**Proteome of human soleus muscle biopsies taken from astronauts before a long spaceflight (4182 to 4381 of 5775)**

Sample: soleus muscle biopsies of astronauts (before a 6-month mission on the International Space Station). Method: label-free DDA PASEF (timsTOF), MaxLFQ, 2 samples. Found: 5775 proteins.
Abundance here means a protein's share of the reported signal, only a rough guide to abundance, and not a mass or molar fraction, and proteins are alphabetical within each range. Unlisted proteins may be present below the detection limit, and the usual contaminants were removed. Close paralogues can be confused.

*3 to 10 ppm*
- AAMP
- ABHD12
- ACBD5
- ACOX1
- ACSM5
- AGRN
- AKAP8L
- ANAPC1
- AP1G1
- ARFGEF1
- ARIH1
- ARMC1
- BCAS3
- BCO2
- CADM3
- CAMSAP2
- CCDC12
- CD300LG
- CDC42EP4
- CELF2
- CEP170B
- CHMP1B
- CHMP6
- CHTOP
- CLEC14A
- CMC4
- CNN2
- COG1
- COL22A1
- COL6A6
- COMT
- CPSF6
- CREB1
- CSNK1A1/CSNK1A1L
- CTNNB1
- CTNND1
- CTSA
- DCAF7
- DCBLD1
- DCUN1D2
- DEGS1
- DHX15
- DHX30
- DPYD
- EARS2
- EBP
- ELAVL1
- ELMOD2
- ERBIN
- ERCC3
- ERCC4
- ERCC6
- EVI5
- FDPS
- FEM1A
- GATB
- GNPAT
- GPAA1
- GTPBP4
- GTPBP6
- HDAC7
- HEATR5A
- HGH1
- HLA-E
- HOMER1
- HSCB
- IDUA
- IFITM3/IFITM1
- IL1RN
- INCENP
- IPO4
- JMJD6
- KATNAL1
- KEAP1
- KLC4
- KYNU
- LAMA5
- LAMB1
- LARP6
- LGALS8
- LPCAT2
- LRRC2
- LYPLAL1
- LZTR1
- MAEA
- MAK16
- MAN2C1
- MAPKAPK3
- MCM6
- MED22
- Mgu
- MINDY2
- MIPEP
- MPDZ
- MRPL14
- MRPL4
- MRPS15
- MRPS17
- MRPS33
- MSH6
- MTCL1
- MTLN
- NAB1
- NAGA
- NEBL
- NEDD4
- NFIC
- NME6
- NMT1
- NOC4L
- NPM3
- NUBP1
- NUBPL
- NUCB2
- NUDT2
- NUSAP1
- PAG1
- PALLD
- PALMD
- PCK1
- PKN1
- PLA2G4A
- PNO1
- POLR1B
- POR
- PPP1R14B
- PPP4R2
- PRRX1
- RAB12
- RAB8B
- RABEPK
- RALY
- RBBP7
- RFC2
- RHEB
- RIN1
- RIOX2
- RNASEH2C
- RNF149
- RNF2
- RNF31
- RPAP3
- RPGRIP1L
- RPRD1B
- RPRD2
- RPS13
- RPS16
- RPS9
- RTF1
- RYR2
- SBF1
- SCFD2
- SCO2
- SDHAF2
- SEC63
- SERPINA6
- SERPIND1
- SF3B3
- SIL1
- SIRPA/SIRPB1
- SLC25A5
- SLC4A7
- SLC6A15
- SLFN5
- SMAD5
- SMARCA1
- SMU1
- SMURF2
- SNUPN
- SNX5
- SOAT1
- SOD3
- SPRED1/SPRED2
- SRSF2
- STK38L
- STT3B
- SUMF1
- TAF6
- TBL1XR1
- TFB2M
- TFIP11
- TGFBR2
- TNPO1
- TSG101
- TXNDC9
- UBL7
- UBLCP1
- UPF3B
- USP28
- VCPIP1
- VIT
- VRK2
- WDR5
- XPO7
- XRCC4
- ZFP36L1
- ZNF609
- ZNF622
- ZPR1
- ZZEF1